Title: Homo sapiens CERS3 Ceramide synthase 3 [Q8IU89]

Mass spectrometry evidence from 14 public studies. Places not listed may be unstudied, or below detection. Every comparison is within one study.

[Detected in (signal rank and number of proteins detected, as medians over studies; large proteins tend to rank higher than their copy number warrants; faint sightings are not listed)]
- skin organoid epidermis | rank 1600 of 7100 (1 study)
- organotypic epidermis | rank 1800 of 6700 (1 study)
- epidermis | rank 1100 of 1900 (1 study)
- skin | rank 1700 of 3200 (2 studies, 300 to 3100)
- N/TERT-1 keratinocytes | rank 2600 of 6900 (1 study)
- esophageal epithelium | rank 1600 of 2500 (1 study)
- head and neck squamous cell carcinoma tumor | rank 3700 of 9200 (1 study)
- esophagus | rank 3300 of 6000 (1 study)
- testis | rank 3300 of 5700 (1 study)
- skin tumor | rank 4300 of 6500 (1 study)

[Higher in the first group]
- lesional psoriasis skin vs healthy control skin, in laser-microdissected inner epidermis (excluding stratum corneum) of human skin biopsies: 2.6x (n=8)
- squamous cell carcinoma vs adenocarcinoma, in early-stage non-small cell lung cancer tumours: 3.9x (n=32)

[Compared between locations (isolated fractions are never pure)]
- cultured fibroblasts vs cultured keratinocytes, in Homo sapiens: quantified only in keratinocytes (n=5)